TAF4B (Transcription initiation factor TFIID subunit 4b) in Arabidopsis thaliana

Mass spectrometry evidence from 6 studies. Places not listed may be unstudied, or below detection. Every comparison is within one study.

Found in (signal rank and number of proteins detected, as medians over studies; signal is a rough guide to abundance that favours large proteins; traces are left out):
- seedling [#3300 of 5800 (3 studies, 2800 to 4100)]
- whole plant [#4400 of 10000 (1 study)]

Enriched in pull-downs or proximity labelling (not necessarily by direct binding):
- GBPL3-TurboID-3HA pull-down vs wild-type control pull-down [streptavidin pull-downs from biotin-treated 7-day-old Arabidopsis thaliana seedlings]: quantified only in GBPL3 bait (n=2)
- ACINUSΔRSB-TurboID vs TurboID-YFP control [streptavidin pull-downs from 10-day-old Arabidopsis thaliana seedlings]: 4.7-fold (n=3)